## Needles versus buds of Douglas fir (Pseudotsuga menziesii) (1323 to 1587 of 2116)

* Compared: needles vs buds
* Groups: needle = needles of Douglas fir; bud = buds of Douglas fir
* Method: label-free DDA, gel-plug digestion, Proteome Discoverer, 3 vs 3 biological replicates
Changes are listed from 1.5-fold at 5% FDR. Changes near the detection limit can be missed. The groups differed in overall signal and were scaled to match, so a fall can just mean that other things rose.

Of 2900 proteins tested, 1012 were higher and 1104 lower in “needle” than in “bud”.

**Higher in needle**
* PSME_00042042-RA plastid lipid-associated protein 3, chloroplastic-like — 4.2-fold, 3/3 agree
* PSME_00010578-RA clustered mitochondria protein homolog isoform X1 — 4.2-fold, 3/3 agree
* PSME_00019358-RA allene oxide cyclase 2, chloroplastic — 4.2-fold, 3/3 agree
* PSME_00039587-RA ALG-2 interacting protein X — 4.2-fold, 3/3 agree
* PSME_00011245-RA CBS domain-containing protein CBSCBSPB5 isoform X1 — 4.2-fold, 3/3 agree
* PSME_00039551-RA putative clathrin assembly protein At2g25430 — 4.2-fold, 3/3 agree
* PSME_00047616-RA glutaredoxin — 4.2-fold, 3/3 agree
* PSME_00011213-RA probable beta-D-xylosidase 2 — 4.1-fold, 3/3 agree
* PSME_00001282-RA ZCN9 protein — 4.1-fold, 3/3 agree
* PSME_00006327-RA 3-dehydrosphinganine reductase TSC10A-like — 4.1-fold, 2/2 agree
* PSME_00034975-RA enhanced disease susceptibility protein — 4.1-fold, 3/3 agree
* PSME_00048429-RA magnesium-protoporphyrin IX monomethyl ester — 4.1-fold, 3/3 agree
* PSME_00023026-RA 6-phosphofructo-2-kinase/fructose-2,6-bisphosphatase isoform X1 — 4.1-fold, 3/3 agree
* PSME_00029276-RA cysteine proteinase RD19a-like — 4-fold, 3/3 agree
* PSME_00027296-RA ATP-dependent Clp protease proteolytic subunit 5, chloroplastic-like isoform X1 — 4-fold, 3/3 agree
* PSME_00006706-RA acyl-coenzyme A oxidase 4, peroxisomal — 4-fold, 3/3 agree
* PSME_00028017-RA 2-alkenal reductase (NADP(+)-dependent)-like — 4-fold, 3/3 agree
* PSME_00033216-RA glucose-1-phosphate adenylyltransferase — 4-fold, 3/3 agree
* PSME_00045999-RA epoxide hydrolase 4-like isoform X2 — 4-fold, 3/3 agree
* PSME_00012536-RA glutamate-1-semialdehyde 2,1-aminomutase, chloroplastic — 4-fold, 3/3 agree
* PSME_00023313-RA copper chaperone for superoxide dismutase, chloroplastic isoform X1 — 3.9-fold, 3/3 agree
* PSME_00042388-RA mitochondrial uncoupling protein 1-like — 3.9-fold, 3/3 agree
* PSME_00027808-RA 3-dehydroquinate synthase, chloroplastic-like — 3.9-fold, 3/3 agree
* PSME_00022661-RA ATP-dependent Clp protease proteolytic subunit 6, chloroplastic — 3.9-fold, 3/3 agree
* PSME_00032582-RA long chain base biosynthesis protein 2a — 3.9-fold, 3/3 agree
* PSME_00015051-RA uncharacterized membrane protein At1g16860-like — 3.9-fold, 2/2 agree
* PSME_00003032-RA acyl-coenzyme A oxidase 3, peroxisomal-like isoform X1 — 3.9-fold, 3/3 agree
* PSME_00025818-RA CTP synthase-like isoform X1 — 3.9-fold, 3/3 agree
* PSME_00050230-RA Uncharacterized oxidoreductase — 3.9-fold, 3/3 agree
* PSME_00031568-RA quinone oxidoreductase PIG3 — 3.9-fold, 3/3 agree
* PSME_00005472-RA long chain acyl-CoA synthetase 4 — 3.9-fold, 3/3 agree
* PSME_00048684-RA Phosphatase yidA, putative — 3.9-fold, 3/3 agree
* PSME_00034275-RA dnaJ protein P58IPK homolog — 3.9-fold, 3/3 agree
* PSME_00002432-RA ATPase family AAA domain-containing protein 3-like — 3.8-fold, 3/3 agree
* PSME_00033818-RA monocopper oxidase-like protein SKU5 — 3.8-fold, 3/3 agree
* PSME_00015395-RA Coatomer subunit beta-1 — 3.8-fold, 3/3 agree
* PSME_00015903-RA eukaryotic translation initiation factor 4G — 3.8-fold, 2/2 agree
* PSME_00004141-RA arginine--tRNA ligase, cytoplasmic — 3.8-fold, 3/3 agree
* PSME_00014373-RA thiol protease aleurain-like — 3.7-fold, 3/3 agree
* PSME_00028954-RA universal stress protein A-like protein-like — 3.7-fold, 3/3 agree
* PSME_00001162-RA sucrose synthase 2 — 3.7-fold, 3/3 agree
* PSME_00014113-RA WD-40 repeat-containing protein MSI1 — 3.7-fold, 3/3 agree
* PSME_00006819-RA purple acid phosphatase 23 — 3.7-fold, 2/2 agree
* PSME_00016527-RA villin-3 — 3.7-fold, 3/3 agree
* PSME_00011218-RA dnaJ homolog 1, mitochondrial-like — 3.7-fold, 3/3 agree
* PSME_00021883-RA probable aldo-keto reductase 4 — 3.7-fold, 3/3 agree
* PSME_00052049-RA 6,7-dimethyl-8-ribityllumazine synthase, chloroplastic — 3.7-fold, 3/3 agree
* PSME_00006470-RA methylthioribose-1-phosphate isomerase — 3.6-fold, 3/3 agree
* PSME_00001542-RA ADP-glucose phosphorylase — 3.6-fold, 3/3 agree
* PSME_00015027-RA phosphoglucan phosphatase DSP4, amyloplastic — 3.6-fold, 3/3 agree
* PSME_00013463-RA 28 kDa ribonucleoprotein, chloroplastic-like — 3.6-fold, 3/3 agree
* PSME_00001217-RA putative formamidase C869.04 isoform X4 — 3.6-fold, 3/3 agree
* PSME_00032714-RA Fatty acid amide hydrolase — 3.6-fold, 3/3 agree
* PSME_00040732-RA probable phospholipid hydroperoxide glutathione peroxidase — 3.6-fold, 3/3 agree
* PSME_00051235-RA 2-methyl-6-phytyl-1,4-hydroquinone methyltransferase, chloroplastic-like — 3.6-fold, 3/3 agree
* PSME_00000091-RA dihydrolipoyl dehydrogenase, mitochondrial-like — 3.6-fold, 3/3 agree
* PSME_00008057-RA zeta-carotene desaturase, chloroplastic/chromoplastic — 3.5-fold, 3/3 agree
* PSME_00046546-RA geranylgeranyl diphosphate reductase, chloroplastic — 3.5-fold, 3/3 agree
* PSME_00040254-RA 1-aminocyclopropane-1-carboxylate oxidase — 3.5-fold, 3/3 agree
* PSME_00046118-RA LOW QUALITY PROTEIN: poly(rC)-binding protein 4 — 3.5-fold, 3/3 agree
* PSME_00001914-RA thiol protease aleurain-like — 3.5-fold, 3/3 agree
* PSME_00003734-RA aldo-keto reductase family 4 member C9 — 3.5-fold, 3/3 agree
* PSME_00035833-RA probable carboxylesterase 2 — 3.5-fold, 3/3 agree
* PSME_00002559-RA heat shock protein 83 — 3.5-fold, 3/3 agree
* PSME_00027527-RA protein NETWORKED 1A — 3.5-fold, 3/3 agree
* PSME_00004839-RA V-type proton ATPase subunit C — 3.4-fold, 3/3 agree
* PSME_00005642-RA probable phospholipid hydroperoxide glutathione peroxidase — 3.4-fold, 3/3 agree
* PSME_00026950-RA acetyl-CoA acetyltransferase, cytosolic 1 — 3.4-fold, 3/3 agree
* PSME_00042228-RA granule-bound starch synthase 1, chloroplastic/amyloplastic-like isoform X3 — 3.4-fold, 3/3 agree
* PSME_00027907-RA elongation factor P-like — 3.4-fold, 3/3 agree
* PSME_00023444-RA peptidase family protein — 3.4-fold, 3/3 agree
* PSME_00009293-RA histone H1 linker — 3.4-fold, 3/3 agree
* PSME_00015539-RA probable N-acetyl-gamma-glutamyl-phosphate reductase, chloroplastic — 3.4-fold, 3/3 agree
* PSME_00019022-RA cysteine synthase — 3.4-fold, 3/3 agree
* PSME_00001074-RA alcohol dehydrogenase 1-like — 3.4-fold, 3/3 agree
* PSME_00017679-RA protein SGT1 homolog — 3.4-fold, 3/3 agree
* PSME_00026859-RA germin-like protein 5 — 3.4-fold, 3/3 agree
* PSME_00012516-RA alpha-glucan phosphorylase, H isozyme-like — 3.3-fold, 3/3 agree
* PSME_00016490-RA — 3.3-fold, 3/3 agree
* PSME_00010581-RA nardilysin — 3.3-fold, 3/3 agree
* PSME_00056043-RA BAHD acyltransferase DCR — 3.3-fold, 3/3 agree
* PSME_00052581-RA TOM1-like protein 2 — 3.3-fold, 3/3 agree
* PSME_00002465-RA acetylornithine deacetylase-like — 3.3-fold, 3/3 agree
* PSME_00034437-RA uracil phosphoribosyltransferase — 3.3-fold, 3/3 agree
* PSME_00026375-RA protein disulfide oxidoreductase, putative — 3.3-fold, 3/3 agree
* PSME_00030126-RA universal stress protein A-like protein isoform X1 — 3.3-fold, 3/3 agree
* PSME_00011144-RA putative fructokinase-5 isoform X2 — 3.2-fold, 3/3 agree
* PSME_00043730-RA grpE protein homolog, mitochondrial — 3.2-fold, 3/3 agree
* PSME_00047236-RA probable phosphoglucomutase-2 isoform X3 — 3.2-fold, 3/3 agree
* PSME_00040148-RA pyridoxal biosynthesis protein PDX1.3 — 3.2-fold, 3/3 agree
* PSME_00032882-RA bifunctional riboflavin kinase/FMN phosphatase — 3.2-fold, 3/3 agree
* PSME_00005016-RA pyruvate dehydrogenase (acetyl-transferring) kinase, mitochondrial — 3.2-fold, 3/3 agree
* PSME_00003779-RA protein SSUH2 homolog isoform X1 — 3.2-fold, 3/3 agree
* PSME_00001081-RA porphobilinogen deaminase, chloroplastic-like isoform X3 — 3.2-fold, 3/3 agree
* PSME_00011674-RA haloacid dehalogenase-like hydrolase — 3.2-fold, 3/3 agree
* PSME_00013059-RA Aminopeptidase N — 3.2-fold, 3/3 agree
* PSME_00043263-RA protein PMR5 — 3.2-fold, 2/2 agree
* PSME_00017291-RA formate dehydrogenase, mitochondrial — 3.1-fold, 3/3 agree
* PSME_00000728-RA Proteasome subunit beta type-6 — 3.1-fold, 3/3 agree
* PSME_00011871-RA FAD synthase — 3.1-fold, 3/3 agree
* PSME_00054279-RA pathogenesis-related protein PR-4-like — 3.1-fold, 3/3 agree
* PSME_00018022-RA protein TIC 22, chloroplastic — 3.1-fold, 3/3 agree
* PSME_00049267-RA allene oxide synthase, chloroplastic-like — 3.1-fold, 3/3 agree
* PSME_00034936-RA protein TRIGALACTOSYLDIACYLGLYCEROL 2, chloroplastic-like isoform X1 — 3.1-fold, 3/3 agree
* PSME_00001072-RA alcohol dehydrogenase-like — 3.1-fold, 3/3 agree
* PSME_00007835-RA thioredoxin H-type-like — 3.1-fold, 3/3 agree
* PSME_00020790-RA ATP-dependent Clp protease proteolytic subunit-related protein 3, chloroplastic — 3.1-fold, 3/3 agree
* PSME_00002806-RA protein MSP1-like — 3.1-fold, 3/3 agree
* PSME_00035440-RA ubiquitin-like modifier-activating enzyme 5 isoform X1 — 3.1-fold, 3/3 agree
* PSME_00055729-RA 17.4 kDa class III heat shock protein — 3.1-fold, 3/3 agree
* PSME_00006764-RA short-chain dehydrogenase reductase 2a-like — 3-fold, 2/2 agree
* PSME_00013276-RA Glutathione synthetase 2 isoform 1 — 3-fold, 3/3 agree
* PSME_00002671-RA 60S ribosomal protein L23a-like — 3-fold, 3/3 agree
* PSME_00033236-RA NADH dehydrogenase — 3-fold, 3/3 agree
* PSME_00001062-RA aspartate carbamoyltransferase, chloroplastic — 3-fold, 3/3 agree
* PSME_00036090-RA importin subunit beta-1 — 3-fold, 3/3 agree
* PSME_00022285-RA — 3-fold, 3/3 agree
* PSME_00024224-RA 2-methylene-furan-3-one reductase-like — 3-fold, 3/3 agree
* PSME_00039818-RA stress-related protein-like — 3-fold, 3/3 agree
* PSME_00014314-RA probable protein phosphatase 2C 52 — 3-fold, 3/3 agree
* PSME_00014971-RA probable voltage-gated potassium channel subunit beta — 3-fold, 3/3 agree
* PSME_00025265-RA ankyrin repeat domain-containing protein 2 — 3-fold, 3/3 agree
* PSME_00011878-RA short-chain dehydrogenase TIC 32, chloroplastic — 2.9-fold, 3/3 agree
* PSME_00044840-RA extensin-2 isoform X1 — 2.9-fold, 3/3 agree
* PSME_00042988-RA acyl-coenzyme A oxidase 3, peroxisomal-like — 2.9-fold, 3/3 agree
* PSME_00043767-RA not_annotated — 2.9-fold, 3/3 agree
* PSME_00046317-RA Uncharacterized protein isoform 1 — 2.9-fold, 2/2 agree
* PSME_00023643-RA selenoprotein O-like, partial — 2.9-fold, 3/3 agree
* PSME_00051057-RA albumin-2 protein — 2.9-fold, 3/3 agree
* PSME_00042913-RA DPP6 N-terminal domain-like protein — 2.9-fold, 3/3 agree
* PSME_00044349-RA palmitoyl-acyl carrier protein thioesterase, chloroplastic — 2.9-fold, 2/2 agree
* PSME_00038984-RA diphosphomevalonate decarboxylase-like — 2.9-fold, 3/3 agree

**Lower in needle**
* PSME_00037876-RA cell wall integrity protein scw1 — 2.8-fold, 3/3 agree
* PSME_00013820-RA DEAD-box ATP-dependent RNA helicase 7 — 2.8-fold, 3/3 agree
* PSME_00007744-RA probable inactive receptor kinase At5g10020 — 2.8-fold, 3/3 agree
* PSME_00011002-RA 26S proteasome non-ATPase regulatory subunit 2 homolog A — 2.8-fold, 3/3 agree
* PSME_00045638-RA 60S ribosomal protein L13-1 — 2.8-fold, 3/3 agree
* PSME_00004341-RA 11-beta-hydroxysteroid dehydrogenase 1B — 2.7-fold, 3/3 agree
* PSME_00019243-RA GMP synthase — 2.7-fold, 3/3 agree
* PSME_00011872-RA Fatty acid biosynthesis 1 isoform 1 — 2.7-fold, 3/3 agree
* PSME_00048322-RA histone deacetylase complex subunit SAP18 — 2.7-fold, 3/3 agree
* PSME_00016651-RA nascent polypeptide-associated complex subunit alpha-like protein 1 — 2.7-fold, 3/3 agree
* PSME_00037418-RA mavicyanin — 2.7-fold, 3/3 agree
* PSME_00002552-RA universal stress protein A-like protein — 2.7-fold, 3/3 agree
* PSME_00017913-RA acyl-CoA-binding domain-containing protein 4-like isoform X2 — 2.7-fold, 3/3 agree
* PSME_00000598-RA putative protease Do-like 14 — 2.7-fold, 3/3 agree
* PSME_00009109-RA dynamin-related protein 3A-like — 2.7-fold, 3/3 agree
* PSME_00029376-RA lipoxygenase 6, chloroplastic — 2.7-fold, 3/3 agree
* PSME_00024357-RA protein arginine N-methyltransferase PRMT10 — 2.7-fold, 3/3 agree
* PSME_00053056-RA neurofilament heavy polypeptide-like — 2.7-fold, 3/3 agree
* PSME_00024428-RA E3 ubiquitin-protein ligase UPL2 — 2.7-fold, 3/3 agree
* PSME_00025508-RA 40S ribosomal protein S10 — 2.7-fold, 2/2 agree
* PSME_00009118-RA embryonic protein DC-8 isoform X1 — 2.7-fold, 3/3 agree
* PSME_00011062-RA NEDD8-activating enzyme E1 catalytic subunit — 2.7-fold, 3/3 agree
* PSME_00019641-RA guanine nucleotide-binding protein subunit beta-2 — 2.7-fold, 3/3 agree
* PSME_00008217-RA 50S ribosomal protein L21 — 2.7-fold, 3/3 agree
* PSME_00017816-RA 60S ribosomal protein L10a-1-like — 2.7-fold, 3/3 agree
* PSME_00016590-RA pantothenate kinase 2 isoform X1 — 2.7-fold, 3/3 agree
* PSME_00046007-RA alpha-1,4-glucan-protein synthase — 2.7-fold, 3/3 agree
* PSME_00013000-RA 40S ribosomal protein S12-like — 2.7-fold, 3/3 agree
* PSME_00017817-RA 40S ribosomal protein S14 — 2.7-fold, 3/3 agree
* PSME_00028700-RA dihydrofolate reductase-like — 2.6-fold, 3/3 agree
* PSME_00044683-RA ran-binding protein 10-like isoform X2 — 2.6-fold, 3/3 agree
* PSME_00007702-RA 60S ribosomal protein L28-2-like — 2.6-fold, 3/3 agree
* PSME_00003753-RA 60S ribosomal protein L37a-like isoform X1 — 2.6-fold, 3/3 agree
* PSME_00020216-RA ATPase 1, plasma membrane-type — 2.6-fold, 3/3 agree
* PSME_00025796-RA SEC1 family transport protein SLY1 — 2.6-fold, 3/3 agree
* PSME_00008343-RA heterogeneous nuclear ribonucleoprotein F-like — 2.6-fold, 3/3 agree
* PSME_00021428-RA putative dihydroxy-acid dehydratase, mitochondrial — 2.6-fold, 3/3 agree
* PSME_00018263-RA importin subunit alpha-1 — 2.6-fold, 3/3 agree
* PSME_00013310-RA DNA damage-inducible protein 1 isoform X2 — 2.6-fold, 3/3 agree
* PSME_00004511-RA KH domain-containing protein At4g18375-like isoform X2 — 2.6-fold, 3/3 agree
* PSME_00050089-RA trans-cinnamate 4-monooxygenase — 2.6-fold, 3/3 agree
* PSME_00002667-RA FCH domain only protein 1-like — 2.6-fold, 3/3 agree
* PSME_00010499-RA nodal modulator 3 — 2.6-fold, 3/3 agree
* PSME_00023958-RA homoserine kinase — 2.6-fold, 3/3 agree
* PSME_00006860-RA ubiquitin carboxyl-terminal hydrolase 13 isoform X1 — 2.6-fold, 3/3 agree
* PSME_00053281-RA activator of 90 kDa heat shock protein ATPase homolog — 2.6-fold, 3/3 agree
* PSME_00019307-RA serine hydroxymethyltransferase 4 — 2.6-fold, 3/3 agree
* PSME_00042998-RA ankyrin repeat and SAM domain-containing protein 6 isoform X1 — 2.6-fold, 3/3 agree
* PSME_00000168-RA villin-3 — 2.6-fold, 3/3 agree
* PSME_00000063-RA Late embryogenesis abundant protein Lea14-A, putative — 2.6-fold, 3/3 agree
* PSME_00012533-RA 40S ribosomal protein S2-2-like — 2.6-fold, 3/3 agree
* PSME_00048212-RA — 2.5-fold, 3/3 agree
* PSME_00025971-RA methionine aminopeptidase 1A — 2.5-fold, 3/3 agree
* PSME_00044770-RA 40S ribosomal protein S11 isoform X2 — 2.5-fold, 3/3 agree
* PSME_00007734-RA 65-kDa microtubule-associated protein 6 — 2.5-fold, 3/3 agree
* PSME_00047574-RA 40S ribosomal protein S21-2 — 2.5-fold, 3/3 agree
* PSME_00011241-RA polyadenylate-binding protein RBP45-like isoform X1 — 2.5-fold, 3/3 agree
* PSME_00029244-RA nucleolin — 2.5-fold, 3/3 agree
* PSME_00044523-RA protein COBRA-like isoform X1 — 2.5-fold, 3/3 agree
* PSME_00040532-RA IAP-like protein 1 isoform 5 — 2.5-fold, 3/3 agree
* PSME_00012753-RA latex abundant family protein — 2.5-fold, 3/3 agree
* PSME_00022497-RA CBS domain-containing protein CBSCBSPB3 — 2.5-fold, 3/3 agree
* PSME_00010512-RA vicilin-like antimicrobial peptides 2-2, partial — 2.5-fold, 3/3 agree
* PSME_00034436-RA inositol-3-phosphate synthase isoform X1 — 2.5-fold, 3/3 agree
* PSME_00016232-RA endoglucanase 23-like — 2.5-fold, 3/3 agree
* PSME_00005921-RA isoleucyl-tRNA synthetase family protein — 2.5-fold, 3/3 agree
* PSME_00026925-RA ubiquitin-conjugating enzyme E2 36-like — 2.5-fold, 3/3 agree
* PSME_00042146-RA nascent polypeptide-associated complex subunit alpha-like protein 1 — 2.5-fold, 3/3 agree
* PSME_00022970-RA superkiller viralicidic activity 2-like 2 — 2.5-fold, 3/3 agree
* PSME_00017977-RA translation machinery-associated protein 22 — 2.5-fold, 3/3 agree
* PSME_00017523-RA xyloglucan endotransglucosylase/hydrolase protein 9-like — 2.5-fold, 3/3 agree
* PSME_00004838-RA vacuolar ATP synthase subunit C, putative — 2.5-fold, 3/3 agree
* PSME_00031044-RA dnaJ protein homolog 2-like — 2.5-fold, 3/3 agree
* PSME_00030912-RA eukaryotic translation initiation factor 3 subunit F — 2.4-fold, 3/3 agree
* PSME_00039428-RA DEAD-box ATP-dependent RNA helicase 53 — 2.4-fold, 3/3 agree
* PSME_00042725-RA 60S ribosomal protein L26-1 — 2.4-fold, 3/3 agree
* PSME_00005810-RA elongation factor 1-delta-like — 2.4-fold, 3/3 agree
* PSME_00022740-RA ABC transporter E family member 2 isoform X1 — 2.4-fold, 3/3 agree
* PSME_00011426-RA SUN domain-containing protein 3 isoform X1 — 2.4-fold, 3/3 agree
* PSME_00037713-RA 40S ribosomal protein S15-like — 2.4-fold, 3/3 agree
* PSME_00033349-RA ribosomal protein L7Ae/L30e/S12e/Gadd45 family protein — 2.4-fold, 3/3 agree
* PSME_00056689-RA eukaryotic translation initiation factor 3 subunit G — 2.4-fold, 3/3 agree
* PSME_00015659-RA dihydrolipoyl dehydrogenase 2, chloroplastic — 2.4-fold, 3/3 agree
* PSME_00042741-RA RAB GTPase B1C isoform 1 — 2.4-fold, 3/3 agree
* PSME_00043453-RA nuclear transport factor 2 — 2.4-fold, 3/3 agree
* PSME_00017519-RA importin-5 — 2.4-fold, 3/3 agree
* PSME_00029245-RA zeaxanthin epoxidase, chloroplastic-like isoform X1 — 2.4-fold, 3/3 agree
* PSME_00007666-RA 40S ribosomal protein S20-2-like — 2.4-fold, 3/3 agree
* PSME_00030199-RA — 2.4-fold, 3/3 agree
* PSME_00006091-RA THUMP domain-containing protein 1 homolog — 2.4-fold, 3/3 agree
* PSME_00029160-RA eukaryotic translation initiation factor 1A — 2.4-fold, 3/3 agree
* PSME_00002804-RA P-loop containing nucleoside triphosphate hydrolases superfamily protein isoform 2 — 2.4-fold, 3/3 agree
* PSME_00016131-RA probable rhamnose biosynthetic enzyme 1 — 2.4-fold, 3/3 agree
* PSME_00006942-RA caffeoyl-CoA O-methyltransferase — 2.4-fold, 3/3 agree
* PSME_00000622-RA Mitochondrial glycoprotein family protein, putative isoform 1 — 2.4-fold, 3/3 agree
* PSME_00007812-RA eukaryotic translation initiation factor 3 subunit C — 2.4-fold, 3/3 agree
* PSME_00015642-RA staphylococcal nuclease domain-containing protein 1 — 2.4-fold, 3/3 agree
* PSME_00052508-RA protein PSP2 — 2.4-fold, 3/3 agree
* PSME_00032881-RA lysosomal beta glucosidase-like — 2.4-fold, 3/3 agree
* PSME_00037307-RA ornithine aminotransferase, mitochondrial-like — 2.4-fold, 3/3 agree
* PSME_00037655-RA GTP-binding nuclear protein Ran-A1 — 2.3-fold, 3/3 agree
* PSME_00055308-RA dynamin-2A-like — 2.3-fold, 3/3 agree
* PSME_00029989-RA pectinesterase 31 — 2.3-fold, 2/2 agree
* PSME_00038196-RA fibrous sheath CABYR-binding protein-like isoform X2 — 2.3-fold, 2/2 agree
* PSME_00000777-RA 40S ribosomal protein S7-like — 2.3-fold, 3/3 agree
* PSME_00004950-RA Adenosine kinase 2 — 2.3-fold, 3/3 agree
* PSME_00042409-RA 60S ribosomal protein L7-2 — 2.3-fold, 3/3 agree
* PSME_00016739-RA bifunctional protein FolD 2 — 2.3-fold, 3/3 agree
* PSME_00049447-RA elongation factor 1-alpha, putative — 2.3-fold, 2/2 agree
* PSME_00016621-RA 60S ribosomal protein L17-2-like isoform X1 — 2.3-fold, 3/3 agree
* PSME_00021951-RA 40S ribosomal protein S13 — 2.3-fold, 3/3 agree
* PSME_00007175-RA 14-3-3-like protein GF14 iota — 2.3-fold, 3/3 agree
* PSME_00004358-RA serine hydroxymethyltransferase 4 isoform X1 — 2.3-fold, 3/3 agree
* PSME_00047615-RA phosphopantothenate--cysteine ligase 2 — 2.3-fold, 3/3 agree
* PSME_00014444-RA polyadenylate-binding protein RBP47B' isoform X2 — 2.3-fold, 3/3 agree
* PSME_00053040-RA 60S ribosomal L12-like protein — 2.3-fold, 3/3 agree
* PSME_00008307-RA BAG family molecular chaperone regulator 4 isoform X1 — 2.3-fold, 3/3 agree
* PSME_00017098-RA nucleoside diphosphate kinase 1 — 2.3-fold, 3/3 agree
* PSME_00029779-RA vacuolar-sorting receptor 3 — 2.3-fold, 3/3 agree
* PSME_00034549-RA nicastrin — 2.3-fold, 3/3 agree
* PSME_00002216-RA formin-like protein 5 — 2.3-fold, 3/3 agree
* PSME_00051936-RA IAA-amino acid hydrolase ILR1-like 6 — 2.3-fold, 3/3 agree
* PSME_00032969-RA GEM-like 1 — 2.3-fold, 3/3 agree
* PSME_00002298-RA GDSL esterase/lipase CPRD49 — 2.3-fold, 3/3 agree
* PSME_00049880-RA nuclear pore complex protein NUP93A — 2.3-fold, 3/3 agree
* PSME_00020471-RA 40S ribosomal protein S6 — 2.3-fold, 3/3 agree
* PSME_00013746-RA Vesicle-associated membrane protein 726 isoform 2 — 2.3-fold, 3/3 agree
* PSME_00027789-RA syntaxin-132 — 2.3-fold, 3/3 agree
* PSME_00015997-RA transportin-1-like isoform X2 — 2.2-fold, 2/2 agree
* PSME_00011536-RA 26S proteasome non-ATPase regulatory subunit 7 homolog A — 2.2-fold, 3/3 agree
* PSME_00033495-RA peptidyl-prolyl cis-trans isomerase FKBP15-1-like — 2.2-fold, 3/3 agree
* PSME_00044639-RA 40S ribosomal protein SA — 2.2-fold, 3/3 agree
* PSME_00040767-RA 60S ribosomal protein L7-2 — 2.2-fold, 3/3 agree